Aedes aegypti Rab GDP dissociation inhibitor (5576950) [Q16KQ6]

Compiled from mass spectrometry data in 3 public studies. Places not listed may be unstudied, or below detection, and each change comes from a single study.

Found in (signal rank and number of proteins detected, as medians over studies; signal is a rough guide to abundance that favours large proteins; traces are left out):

- embryo (Aedes aegypti with Wolbachia pipientis) | #67 of 1000 (1 study)
- testis (Aedes aegypti with Wolbachia pipientis) | #150 of 2400 (1 study)
- Aag-2 cells (Aedes aegypti with Chikungunya virus) | #230 of 1300 (1 study)
- Aag-2 cells | #270 of 1400 (1 study)
- larva | #340 of 860 (1 study)